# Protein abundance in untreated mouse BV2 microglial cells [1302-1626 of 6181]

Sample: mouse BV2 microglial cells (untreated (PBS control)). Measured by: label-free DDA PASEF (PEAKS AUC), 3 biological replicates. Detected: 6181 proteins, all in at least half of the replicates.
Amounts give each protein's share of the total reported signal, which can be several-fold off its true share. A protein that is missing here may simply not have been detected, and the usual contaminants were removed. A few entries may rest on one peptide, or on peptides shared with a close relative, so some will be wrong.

1302. Outer mitochondrial transmembrane helix translocase (Atad1) [Q9D5T0]  0.015%
1303. N-acetylgalactosaminyltransferase 7 (Galnt7) [Q80VA0]  0.015%
1304. SEC23-interacting protein (Sec23ip) [Q6NZC7]  0.015%
1305. Spartin (Spart) [Q8R1X6]  0.015%
1306. GA-binding protein alpha chain (Gabpa) [Q00422]  0.015%
1307. Importin-4 (Ipo4) [Q8VI75]  0.015%
1308. U4/U6.U5 tri-snRNP-associated protein 1 (Sart1) [Q9Z315]  0.015%
1309. Small glutamine-rich tetratricopeptide repeat-containing protein alpha (Sgta) [Q8BJU0]  0.015%
1310. Protein arginine N-methyltransferase 5 (Prmt5) [Q8CIG8]  0.015%
1311. tRNA (guanine(37)-N(1))-methyltransferase (Trmt5) [Q9D0C4]  0.015%
1312. Cleavage stimulation factor subunit 2 (Cstf2) [Q8BIQ5]  0.015%
1313. Protein flightless-1 homolog (Flii) [Q9JJ28]  0.015%
1314. DnaJ homolog subfamily C member 9 (Dnajc9) [Q91WN1]  0.015%
1315. RNA polymerase II subunit A C-terminal domain phosphatase SSU72 (Ssu72) [Q9CY97]  0.015%
1316. Periodic tryptophan protein 1 homolog (Pwp1) [Q99LL5]  0.015%
1317. Peptidyl-tRNA hydrolase 2, mitochondrial (Ptrh2) [Q8R2Y8]  0.015%
1318. Rab9 effector protein with kelch motifs (Rabepk) [Q8VCH5]  0.015%
1319. Small acidic protein (Smap) [Q9R0P4]  0.015%
1320. Testis-expressed protein 30 (Tex30) [Q3TUU5]  0.015%
1321. Probable ATP-dependent RNA helicase DDX47 (Ddx47) [Q9CWX9]  0.015%
1322. Cyclin-H (Ccnh) [Q61458]  0.015%
1323. MICOS complex subunit Mic19 (Chchd3) [Q9CRB9]  0.015%
1324. Branched-chain-amino-acid aminotransferase, mitochondrial (Bcat2) [O35855]  0.015%
1325. ATP-dependent RNA helicase DHX30 (Dhx30) [Q99PU8]  0.015%
1326. Protein KTI12 homolog (Kti12) [Q9D1R2]  0.015%
1327. Transcription factor BTF3 homolog 4 (Btf3l4) [Q9CQH7]  0.015%
1328. Ras-related protein Ral-B (Ralb) [Q9JIW9]  0.015%
1329. Nuclear pore glycoprotein p62 (Nup62) [Q63850]  0.015%
1330. Long-chain-fatty-acid--CoA ligase 4 (Acsl4) [Q9QUJ7]  0.015%
1331. Ubiquitin-like FUBI-ribosomal protein eS30 fusion protein (Fau) [P62862]  0.015%
1332. V-type proton ATPase subunit E 1 (Atp6v1e1) [P50518]  0.015%
1333. Nucleoporin Nup43 (Nup43) [P59235]  0.015%
1334. Neuroplastin (Nptn) [P97300]  0.015%
1335. DNA-directed RNA polymerase II subunit RPB1 (Polr2a) [P08775]  0.015%
1336. Actin-related protein 2/3 complex subunit 5-like protein (Arpc5l) [Q9D898]  0.015%
1337. Replication factor C subunit 5 (Rfc5) [Q9D0F6]  0.015%
1338. Cyclin-dependent kinase 2-interacting protein (Cinp) [Q9D0V8]  0.015%
1339. U6 snRNA-associated Sm-like protein LSm2 (Lsm2) [O35900]  0.015%
1340. YTH domain-containing protein 1 (Ythdc1) [E9Q5K9]  0.015%
1341. WD repeat-containing protein 1 (Wdr1) [O88342]  0.015%
1342. mRNA export factor (Rae1) [Q8C570]  0.015%
1343. DnaJ homolog subfamily C member 2 (Dnajc2) [P54103]  0.015%
1344. Dihydropyrimidinase-related protein 2 (Dpysl2) [O08553]  0.015%
1345. Microtubule-associated protein 4 (Map4) [P27546]  0.015%
1346. Rho guanine nucleotide exchange factor 6 (Arhgef6) [Q8K4I3]  0.014%
1347. Sperm-associated antigen 7 (Spag7) [Q7TNE3]  0.014%
1348. Translocation protein SEC62 (Sec62) [Q8BU14]  0.014%
1349. Ezrin (Ezr) [P26040]  0.014%
1350. Paired amphipathic helix protein Sin3a (Sin3a) [Q60520]  0.014%
1351. Cytochrome b-c1 complex subunit 8 (Uqcrq) [Q9CQ69]  0.014%
1352. Switch-associated protein 70 (Swap70) [Q6A028]  0.014%
1353. Neuroguidin (Ngdn) [Q9DB96]  0.014%
1354. Ribosome biogenesis protein NSA2 homolog (Nsa2) [Q9CR47]  0.014%
1355. Bifunctional arginine demethylase and lysyl-hydroxylase JMJD6 (Jmjd6) [Q9ERI5]  0.014%
1356. Hsp70-binding protein 1 (Hspbp1) [Q99P31]  0.014%
1357. Plasma membrane calcium-transporting ATPase 1 (Atp2b1) [G5E829]  0.014%
1358. Bifunctional methylenetetrahydrofolate dehydrogenase/cyclohydrolase, mitochondrial (Mthfd2) [P18155]  0.014%
1359. Nucleolysin TIAR (Tial1) [P70318]  0.014%
1360. ADP-ribose pyrophosphatase, mitochondrial (Nudt9) [Q8BVU5]  0.014%
1361. Lysosomal dipeptide transporter MFSD1 (Mfsd1) [Q9DC37]  0.014%
1362. Conserved oligomeric Golgi complex subunit 5 (Cog5) [Q8C0L8]  0.014%
1363. Cytochrome c oxidase subunit 7A2, mitochondrial (Cox7a2) [P48771]  0.014%
1364. MKI67 FHA domain-interacting nucleolar phosphoprotein (Nifk) [Q91VE6]  0.014%
1365. Polyadenylate-binding protein 2 (Pabpn1) [Q8CCS6]  0.014%
1366. Pleiotropic regulator 1 (Plrg1) [Q922V4]  0.014%
1367. Probable E3 ubiquitin-protein ligase IRF2BPL (Irf2bpl) [Q8K3X4]  0.014%
1368. Rab1A  0.014%
1369. RNA-binding protein 15 (Rbm15) [Q0VBL3]  0.014%
1370. AP-2 complex subunit beta (Ap2b1) [Q9DBG3]  0.014%
1371. Serine/threonine-protein phosphatase 5 (Ppp5c) [Q60676]  0.014%
1372. Kinesin light chain 1 (Klc1) [O88447]  0.014%
1373. RNA-binding protein NOB1 (Nob1) [Q8BW10]  0.014%
1374. Beta-catenin-like protein 1 (Ctnnbl1) [Q9CWL8]  0.014%
1375. Elongator complex protein 1 (Elp1) [Q7TT37]  0.014%
1376. Transducin beta-like protein 3 (Tbl3) [Q8C4J7]  0.014%
1377. Coactosin-like protein (Cotl1) [Q9CQI6]  0.014%
1378. Exosome complex component 10 (Exosc10) [P56960]  0.014%
1379. Cytochrome b-245 light chain (Cyba) [Q61462]  0.014%
1380. Tyrosine-protein kinase CSK (Csk) [P41241]  0.014%
1381. AP-1 complex subunit mu-1 (Ap1m1) [P35585]  0.014%
1382. Mitochondrial import receptor subunit TOM22 homolog (Tomm22) [Q9CPQ3]  0.014%
1383. Endoribonuclease Dicer (Dicer1) [Q8R418]  0.014%
1384. Mitochondrial import inner membrane translocase subunit TIM44 (Timm44) [O35857]  0.014%
1385. Condensin complex subunit 1 (Ncapd2) [Q8K2Z4]  0.014%
1386. Zinc finger protein 593 (Znf593) [Q9DB42]  0.014%
1387. Tyrosine--tRNA ligase, mitochondrial (Yars2) [Q8BYL4]  0.014%
1388. Adenylate kinase 4, mitochondrial (Ak4) [Q9WUR9]  0.014%
1389. E3 ubiquitin-protein ligase HECTD1 (Hectd1) [Q69ZR2]  0.014%
1390. MOB kinase activator 1A (Mob1a) [Q921Y0]  0.014%
1391. Ataxin-2 (Atxn2) [O70305]  0.014%
1392. Vacuolar protein sorting-associated protein 4B (Vps4b) [P46467]  0.014%
1393. Serine/arginine-rich splicing factor 4 (Srsf4) [Q8VE97]  0.014%
1394. Equilibrative nucleoside transporter 3 (Slc29a3) [Q99P65]  0.014%
1395. V-type proton ATPase subunit d 1 (Atp6v0d1) [P51863]  0.014%
1396. E1A-binding protein p400 (Ep400) [Q8CHI8]  0.014%
1397. Small nuclear ribonucleoprotein Sm D3 (Snrpd3) [P62320]  0.014%
1398. General transcription factor II-I (Gtf2i) [Q9ESZ8]  0.014%
1399. Inactive tyrosine-protein kinase PEAK1 (Peak1) [Q69Z38]  0.014%
1400. U3 small nucleolar RNA-associated protein 4 homolog (Utp4) [Q8R2N2]  0.014%
1401. E3 ubiquitin-protein ligase RBBP6 (Rbbp6) [P97868]  0.014%
1402. Protein MEMO1 (Memo1) [Q91VH6]  0.014%
1403. Deoxyhypusine hydroxylase (Dohh) [Q99LN9]  0.014%
1404. Zinc finger RNA-binding protein (Zfr) [O88532]  0.014%
1405. Small nuclear ribonucleoprotein E (Snrpe) [P62305]  0.014%
1406. Phosphoserine phosphatase (Psph) [Q99LS3]  0.014%
1407. Ribosome biogenesis protein NOP53 (Nop53) [Q8BK35]  0.014%
1408. Sorting nexin-12 (Snx12) [O70493]  0.014%
1409. Torsin-1A-interacting protein 1 (Tor1aip1) [Q921T2]  0.014%
1410. Double-strand-break repair protein rad21 homolog (Rad21) [Q61550]  0.014%
1411. Procollagen galactosyltransferase 1 (Colgalt1) [Q8K297]  0.014%
1412. ATP synthase peripheral stalk subunit F6, mitochondrial (Atp5pf) [P97450]  0.014%
1413. Kinesin-like protein KIF23 (Kif23) [E9Q5G3]  0.014%
1414. Xaa-Pro aminopeptidase 1 (Xpnpep1) [Q6P1B1]  0.014%
1415. Tyrosine-protein kinase BAZ1B (Baz1b) [Q9Z277]  0.014%
1416. Ccdc58  0.013%
1417. Talin-2 (Tln2) [Q71LX4]  0.013%
1418. Translation initiation factor eIF2B subunit delta (Eif2b4) [Q61749]  0.013%
1419. Proton-activated chloride channel (Pacc1) [Q9D771]  0.013%
1420. Calcium-binding protein 39 (Cab39) [Q06138]  0.013%
1421. Endoplasmic reticulum transmembrane helix translocase (Atp13a1) [Q9EPE9]  0.013%
1422. Glutathione S-transferase Mu 1 (Gstm1) [P10649]  0.013%
1423. Golgin subfamily A member 4 (Golga4) [Q91VW5]  0.013%
1424. ATP-dependent RNA helicase DDX39A (Ddx39a) [Q8VDW0]  0.013%
1425. Atad3  0.013%
1426. Ddx58  0.013%
1427. Immunoglobulin-binding protein 1 (Igbp1) [Q61249]  0.013%
1428. FMR1-interacting protein NUFIP2 (Nufip2) [Q5F2E7]  0.013%
1429. Ubiquitin carboxyl-terminal hydrolase 15 (Usp15) [Q8R5H1]  0.013%
1430. Plasma membrane calcium-transporting ATPase 4 (Atp2b4) [Q6Q477]  0.013%
1431. NEDD8 ultimate buster 1 (Nub1) [P54729]  0.013%
1432. Pre-mRNA-processing factor 6 (Prpf6) [Q91YR7]  0.013%
1433. Cbwd1  0.013%
1434. WD repeat and HMG-box DNA-binding protein 1 (Wdhd1) [P59328]  0.013%
1435. Ribosomal biogenesis protein LAS1L (Las1l) [A2BE28]  0.013%
1436. Symplekin (Sympk) [Q80X82]  0.013%
1437. Dynein light chain Tctex-type 1 (Dynlt1) [P51807]  0.013%
1438. Peptidyl-prolyl cis-trans isomerase-like 3 (Ppil3) [Q9D6L8]  0.013%
1439. Heterogeneous nuclear ribonucleoprotein U-like protein 1 (Hnrnpul1) [Q8VDM6]  0.013%
1440. ADP-dependent glucokinase (Adpgk) [Q8VDL4]  0.013%
1441. E3 ubiquitin-protein ligase TRIP12 (Trip12) [G5E870]  0.013%
1442. tRNA (adenine(58)-N(1))-methyltransferase non-catalytic subunit TRM6 (Trmt6) [Q8CE96]  0.013%
1443. COP9 signalosome complex subunit 4 (Cops4) [O88544]  0.013%
1444. Golgi resident protein GCP60 (Acbd3) [Q8BMP6]  0.013%
1445. Pyrroline-5-carboxylate reductase 3 (Pycr3) [Q9DCC4]  0.013%
1446. Leucine-rich repeat-containing protein 25 (Lrrc25) [Q8K1T1]  0.013%
1447. Ribosomal oxygenase 1 (Riox1) [Q9JJF3]  0.013%
1448. Serine/threonine-protein kinase MRCK beta (Cdc42bpb) [Q7TT50]  0.013%
1449. DnaJ homolog subfamily C member 11 (Dnajc11) [Q5U458]  0.013%
1450. Protein FAM98A (Fam98a) [Q3TJZ6]  0.013%
1451. tRNA-dihydrouridine(47) synthase [NAD(P)(+)]-like (Dus3l) [Q91XI1]  0.013%
1452. Aldose reductase-related protein 2 (Akr1b8) [P45377]  0.013%
1453. Succinate dehydrogenase [ubiquinone] iron-sulfur subunit, mitochondrial (Sdhb) [Q9CQA3]  0.013%
1454. Zinc finger CCCH-type antiviral protein 1 (Zc3hav1) [Q3UPF5]  0.013%
1455. Heme oxygenase 2 (Hmox2) [O70252]  0.013%
1456. EH domain-containing protein 1 (Ehd1) [Q9WVK4]  0.013%
1457. Volume-regulated anion channel subunit LRRC8D (Lrrc8d) [Q8BGR2]  0.013%
1458. Reticulocalbin-2 (Rcn2) [Q8BP92]  0.013%
1459. Rho guanine nucleotide exchange factor 7 (Arhgef7) [Q9ES28]  0.013%
1460. Calpastatin (Cast) [P51125]  0.013%
1461. Ribonucleoprotein PTB-binding 1 (Raver1) [Q9CW46]  0.013%
1462. RNA-binding protein FXR1 (Fxr1) [Q61584]  0.013%
1463. ATP synthase F(0) complex subunit f, mitochondrial (Atp5mf) [P56135]  0.013%
1464. WD repeat-containing protein 3 (Wdr3) [Q8BHB4]  0.013%
1465. Nuclear factor of activated T-cells, cytoplasmic 1 (Nfatc1) [O88942]  0.013%
1466. Eukaryotic translation elongation factor 1 epsilon-1 (Eef1e1) [Q9D1M4]  0.013%
1467. Active breakpoint cluster region-related protein (Abr) [Q5SSL4]  0.013%
1468. Cathepsin D (Ctsd) [P18242]  0.013%
1469. cAMP-dependent protein kinase type I-alpha regulatory subunit (Prkar1a) [Q9DBC7]  0.013%
1470. Importin subunit alpha-5 (Kpna1) [Q60960]  0.013%
1471. Pyridoxal phosphate homeostasis protein (Plpbp) [Q9Z2Y8]  0.013%
1472. Nck-associated protein 5-like (Nckap5l) [Q6GQX2]  0.013%
1473. Interferon-activable protein 204 (Ifi204) [P0DOV2]  0.013%
1474. Fructose-bisphosphate aldolase C (Aldoc) [P05063]  0.013%
1475. Lamin-B2 (Lmnb2) [P21619]  0.013%
1476. Centromere protein V (Cenpv) [Q9CXS4]  0.013%
1477. Sphingosine-1-phosphate lyase 1 (Sgpl1) [Q8R0X7]  0.013%
1478. Sodium- and chloride-dependent taurine transporter (Slc6a6) [O35316]  0.013%
1479. Ras-related protein Rap-1b (Rap1b) [Q99JI6]  0.013%
1480. WD repeat-containing protein 18 (Wdr18) [Q4VBE8]  0.013%
1481. Flavin reductase (NADPH) (Blvrb) [Q923D2]  0.013%
1482. ERO1-like protein alpha (Ero1a) [Q8R180]  0.013%
1483. Nucleoporin Nup37 (Nup37) [Q9CWU9]  0.013%
1484. ADP-ribosylation factor 6 (Arf6) [P62331]  0.013%
1485. Ribosomal RNA processing protein 1 homolog B (Rrp1b) [Q91YK2]  0.013%
1486. Small ribosomal subunit protein mS27 (Mrps27) [Q8BK72]  0.013%
1487. WASH complex subunit 2 (Washc2) [Q6PGL7]  0.013%
1488. Exosome complex component RRP4 (Exosc2) [Q8VBV3]  0.013%
1489. tRNA (adenine(58)-N(1))-methyltransferase catalytic subunit TRMT61A (Trmt61a) [Q80XC2]  0.013%
1490. Galectin-3-binding protein (Lgals3bp) [Q07797]  0.013%
1491. ATP synthase F(1) complex subunit gamma, mitochondrial (Atp5f1c) [Q91VR2]  0.013%
1492. Aspartyl/asparaginyl beta-hydroxylase (Asph) [Q8BSY0]  0.013%
1493. Ribosome maturation protein SBDS (Sbds) [P70122]  0.013%
1494. Holocytochrome c-type synthase (Hccs) [P53702]  0.013%
1495. DNA polymerase epsilon subunit 3 (Pole3) [Q9JKP7]  0.013%
1496. Unconventional myosin-Ie (Myo1e) [E9Q634]  0.013%
1497. Gem-associated protein 2 (Gemin2) [Q9CQQ4]  0.013%
1498. Glycogen phosphorylase, brain form (Pygb) [Q8CI94]  0.013%
1499. Centrosomal protein of 170 kDa (Cep170) [Q6A065]  0.013%
1500. Tetratricopeptide repeat protein 27 (Ttc27) [Q8CD92]  0.013%
1501. DNA ligase 3 (Lig3) [P97386]  0.013%
1502. Mannosyl-oligosaccharide glucosidase (Mogs) [Q80UM7]  0.013%
1503. Nuclear RNA export factor 1 (Nxf1) [Q99JX7]  0.013%
1504. Protein mago nashi homolog (Magoh) [P61327]  0.013%
1505. Ubiquitin-conjugating enzyme E2 Q1 (Ube2q1) [Q7TSS2]  0.013%
1506. Calumenin (Calu) [O35887]  0.013%
1507. UDP-glucose:glycoprotein glucosyltransferase 1 (Uggt1) [Q6P5E4]  0.013%
1508. Arginine and glutamate-rich protein 1 (Arglu1) [Q3UL36]  0.013%
1509. Pleckstrin homology domain-containing family O member 2 (Plekho2) [Q8K124]  0.013%
1510. Carbonyl reductase [NADPH] 1 (Cbr1) [P48758]  0.013%
1511. General transcription factor IIE subunit 2 (Gtf2e2) [Q9D902]  0.013%
1512. Peptidyl-prolyl cis-trans isomerase F, mitochondrial (Ppif) [Q99KR7]  0.013%
1513. Transcriptional regulator ERG (Erg) [P81270]  0.012%
1514. Ubiquitin-like protein NEDD8 (Nedd8) [P29595]  0.012%
1515. Cytochrome b-c1 complex subunit 6, mitochondrial (Uqcrh) [P99028]  0.012%
1516. Phosphatidylinositol transfer protein beta isoform (Pitpnb) [P53811]  0.012%
1517. Exosome complex component MTR3 (Exosc6) [Q8BTW3]  0.012%
1518. Nuclear pore complex protein Nup88 (Nup88) [Q8CEC0]  0.012%
1519. Src kinase-associated phosphoprotein 2 (Skap2) [Q3UND0]  0.012%
1520. Sorting and assembly machinery component 50 homolog (Samm50) [Q8BGH2]  0.012%
1521. Prolyl 3-hydroxylase OGFOD1 (Ogfod1) [Q3U0K8]  0.012%
1522. Isopentenyl-diphosphate Delta-isomerase 1 (Idi1) [P58044]  0.012%
1523. Small ribosomal subunit protein mS22 (Mrps22) [Q9CXW2]  0.012%
1524. Rab GDP dissociation inhibitor alpha (Gdi1) [P50396]  0.012%
1525. Polyribonucleotide nucleotidyltransferase 1, mitochondrial (Pnpt1) [Q8K1R3]  0.012%
1526. CTTNBP2 N-terminal-like protein (Cttnbp2nl) [Q99LJ0]  0.012%
1527. Ferroptosis suppressor protein 1 (Aifm2) [Q8BUE4]  0.012%
1528. G2/mitotic-specific cyclin-B1 (Ccnb1) [P24860]  0.012%
1529. SR-related and CTD-associated factor 4 (Scaf4) [Q7TSH6]  0.012%
1530. 26S proteasome non-ATPase regulatory subunit 9 (Psmd9) [Q9CR00]  0.012%
1531. NADH dehydrogenase [ubiquinone] flavoprotein 2, mitochondrial (Ndufv2) [Q9D6J6]  0.012%
1532. Nucleolar protein 8 (Nol8) [Q3UHX0]  0.012%
1533. DNA repair protein XRCC1 (Xrcc1) [Q60596]  0.012%
1534. NAD-dependent malic enzyme, mitochondrial (Me2) [Q99KE1]  0.012%
1535. U3 small nucleolar RNA-associated protein 18 homolog (Utp18) [Q5SSI6]  0.012%
1536. HIRA-interacting protein 3 (Hirip3) [Q8BLH7]  0.012%
1537. Methionine adenosyltransferase 2 subunit beta (Mat2b) [Q99LB6]  0.012%
1538. Ubiquitin-like modifier-activating enzyme 1 Y (Uba1y) [P31254]  0.012%
1539. Aurora kinase A (Aurka) [P97477]  0.012%
1540. Mini-chromosome maintenance complex-binding protein (Mcmbp) [Q8R3C0]  0.012%
1541. LRP chaperone MESD (Mesd) [Q9ERE7]  0.012%
1542. E3 ubiquitin-protein ligase TRIM32 (Trim32) [Q8CH72]  0.012%
1543. Endoplasmic reticulum membrane protein complex subunit 7 (Emc7) [Q9EP72]  0.012%
1544. A disintegrin and metalloproteinase with thrombospondin motifs 19 (Adamts19) [P59509]  0.012%
1545. UBX domain-containing protein 7 (Ubxn7) [Q6P5G6]  0.012%
1546. Phosducin-like protein 3 (Pdcl3) [Q8BVF2]  0.012%
1547. Single-stranded DNA-binding protein, mitochondrial (Ssbp1) [Q9CYR0]  0.012%
1548. Cyclin-dependent kinase 7 (Cdk7) [Q03147]  0.012%
1549. Glutathione reductase, mitochondrial (Gsr) [P47791]  0.012%
1550. Serine protease HTRA2, mitochondrial (Htra2) [Q9JIY5]  0.012%
1551. Very-long-chain (3R)-3-hydroxyacyl-CoA dehydratase 3 (Hacd3) [Q8K2C9]  0.012%
1552. Succinate dehydrogenase assembly factor 4, mitochondrial (Sdhaf4) [Q8BTE0]  0.012%
1553. Thymidylate synthase (Tyms) [P07607]  0.012%
1554. Amine oxidase [flavin-containing] A (Maoa) [Q64133]  0.012%
1555. Calcium homeostasis endoplasmic reticulum protein (Cherp) [Q8CGZ0]  0.012%
1556. Cleavage and polyadenylation specificity factor subunit 4 (Cpsf4) [Q8BQZ5]  0.012%
1557. Poly(A) polymerase alpha (Papola) [Q61183]  0.012%
1558. Cleavage and polyadenylation specificity factor subunit 3 (Cpsf3) [Q9QXK7]  0.012%
1559. Pre-mRNA 3'-end-processing factor FIP1 (Fip1l1) [Q9D824]  0.012%
1560. Muscleblind-like protein 2 (Mbnl2) [Q8C181]  0.012%
1561. Kinesin-like protein KIF11 (Kif11) [Q6P9P6]  0.012%
1562. Mitochondrial proton/calcium exchanger protein (Letm1) [Q9Z2I0]  0.012%
1563. Golgin subfamily A member 2 (Golga2) [Q921M4]  0.012%
1564. Mitochondrial import inner membrane translocase subunit Tim8 A (Timm8a1) [Q9WVA2]  0.012%
1565. SEC14-like protein 1 (Sec14l1) [A8Y5H7]  0.012%
1566. Nck-associated protein 1-like (Nckap1l) [Q8K1X4]  0.012%
1567. Phospholipid hydroperoxide glutathione peroxidase GPX4 (Gpx4) [O70325]  0.012%
1568. ER membrane protein complex subunit 1 (Emc1) [Q8C7X2]  0.012%
1569. WD repeat-containing protein 46 (Wdr46) [Q9Z0H1]  0.012%
1570. Translocation protein SEC63 homolog (Sec63) [Q8VHE0]  0.012%
1571. Stalled ribosome sensor GCN1 (Gcn1) [E9PVA8]  0.012%
1572. Tetratricopeptide repeat protein 1 (Ttc1) [Q91Z38]  0.012%
1573. Ras-related protein Rab-8A (Rab8a) [P55258]  0.012%
1574. GTPase-activating protein and VPS9 domain-containing protein 1 (Gapvd1) [Q6PAR5]  0.012%
1575. RNA exonuclease 4 (Rexo4) [Q6PAQ4]  0.012%
1576. Dimethyladenosine transferase (Dimt1) [Q9D0D4]  0.012%
1577. Nucleolar protein 6 (Nol6) [Q8R5K4]  0.012%
1578. AP-2 complex subunit mu (Ap2m1) [P84091]  0.012%
1579. Induced myeloid leukemia cell differentiation protein Mcl-1 homolog (Mcl1) [P97287]  0.012%
1580. Ubiquitin carboxyl-terminal hydrolase 7 (Usp7) [Q6A4J8]  0.012%
1581. NEDD8-activating enzyme E1 regulatory subunit (Nae1) [Q8VBW6]  0.012%
1582. Copper transport protein ATOX1 (Atox1) [O08997]  0.012%
1583. Guanine nucleotide-exchange factor SEC12 (Preb) [Q9WUQ2]  0.012%
1584. Anillin (Anln) [Q8K298]  0.012%
1585. Pre-mRNA-splicing factor CWC22 homolog (Cwc22) [Q8C5N3]  0.012%
1586. NudC domain-containing protein 1 (Nudcd1) [Q6PIP5]  0.012%
1587. Endoribonuclease LACTB2 (Lactb2) [Q99KR3]  0.012%
1588. Putative helicase MOV-10 (Mov10) [P23249]  0.012%
1589. Ribosome biogenesis protein BRX1 homolog (Brix1) [Q9DCA5]  0.012%
1590. Ras-related C3 botulinum toxin substrate 2 (Rac2) [Q05144]  0.012%
1591. Early endosome antigen 1 (Eea1) [Q8BL66]  0.012%
1592. Protein sel-1 homolog 1 (Sel1l) [Q9Z2G6]  0.011%
1593. Elongin-A (Eloa) [Q8CB77]  0.011%
1594. Phosphatidylinositol-3-phosphatase SAC1 (Sacm1l) [Q9EP69]  0.011%
1595. Ubiquilin-2 (Ubqln2) [Q9QZM0]  0.011%
1596. Spermine synthase (Sms) [P97355]  0.011%
1597. Splicing factor YJU2 (Yju2) [Q9D6J3]  0.011%
1598. Protein CASC3 (Casc3) [Q8K3W3]  0.011%
1599. Kinesin-like protein KIF22 (Kif22) [Q3V300]  0.011%
1600. Guanine nucleotide-binding protein-like 1 (Gnl1) [P36916]  0.011%
1601. Tyrosyl-DNA phosphodiesterase 1 (Tdp1) [Q8BJ37]  0.011%
1602. Translocon-associated protein subunit alpha (Ssr1) [Q9CY50]  0.011%
1603. Kinesin-like protein KIF18A (Kif18a) [Q91WD7]  0.011%
1604. Enoyl-[acyl-carrier-protein] reductase, mitochondrial (Mecr) [Q9DCS3]  0.011%
1605. Endoplasmic reticulum-Golgi intermediate compartment protein 1 (Ergic1) [Q9DC16]  0.011%
1606. Adenylosuccinate synthetase isozyme 1 (Adss1) [P28650]  0.011%
1607. PRA1 family protein 3 (Arl6ip5) [Q8R5J9]  0.011%
1608. Structural maintenance of chromosomes protein 6 (Smc6) [Q924W5]  0.011%
1609. Protein farnesyltransferase subunit beta (Fntb) [Q8K2I1]  0.011%
1610. UV excision repair protein RAD23 homolog B (Rad23b) [P54728]  0.011%
1611. PAT complex subunit CCDC47 (Ccdc47) [Q9D024]  0.011%
1612. Beta-glucuronidase (Gusb) [P12265]  0.011%
1613. SWI/SNF-related matrix-associated actin-dependent regulator of chromatin subfamily E member 1 (Smarce1) [O54941]  0.011%
1614. YTH domain-containing family protein 3 (Ythdf3) [Q8BYK6]  0.011%
1615. Selenocysteine lyase (Scly) [Q9JLI6]  0.011%
1616. Vacuolar protein sorting-associated protein 26B (Vps26b) [Q8C0E2]  0.011%
1617. Zinc finger CCCH domain-containing protein 13 (Zc3h13) [E9Q784]  0.011%
1618. Cytosolic Fe-S cluster assembly factor NUBP1 (Nubp1) [Q9R060]  0.011%
1619. UBX domain-containing protein 4 (Ubxn4) [Q8VCH8]  0.011%
1620. Golgi reassembly-stacking protein 2 (Gorasp2) [Q99JX3]  0.011%
1621. ARF GTPase-activating protein GIT1 (Git1) [Q68FF6]  0.011%
1622. Kelch domain-containing protein 4 (Klhdc4) [Q921I2]  0.011%
1623. Protein ZNRD2 (Znrd2) [P56873]  0.011%
1624. LETM1 domain-containing protein 1 (Letmd1) [Q924L1]  0.011%
1625. Ribosome production factor 1 (Rpf1) [Q7TND5]  0.011%
1626. Protein-associating with the carboxyl-terminal domain of ezrin (Scyl3) [Q9DBQ7]  0.011%